**mios GATOR2 complex protein MIOS in Danio rerio**

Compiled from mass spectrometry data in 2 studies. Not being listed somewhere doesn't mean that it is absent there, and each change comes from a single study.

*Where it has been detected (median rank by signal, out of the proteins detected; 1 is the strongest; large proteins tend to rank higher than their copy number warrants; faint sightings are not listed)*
embryo  rank 4800 of 7700 (1 study)

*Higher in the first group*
zebrafish PAC2 embryonic cell line cultured cells | day 28 (late stationary phase) vs day 4 (early exponential phase) | 1.7-fold (n=3)
zebrafish PAC2 embryonic cell line cultured cells | day 18 (early stationary phase) vs day 7 (mid-exponential phase) | 1.6-fold (n=3)